trim63b Tripartite motif-containing 63b in Danio rerio

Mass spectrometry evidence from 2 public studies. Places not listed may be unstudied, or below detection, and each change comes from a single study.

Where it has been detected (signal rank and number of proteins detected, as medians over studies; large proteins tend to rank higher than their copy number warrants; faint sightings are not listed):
- ventricle | rank 940 of 5000 (1 study)
- atrium | rank 1500 of 5300 (1 study)
- larval trunk | rank 3100 of 5700 (1 study)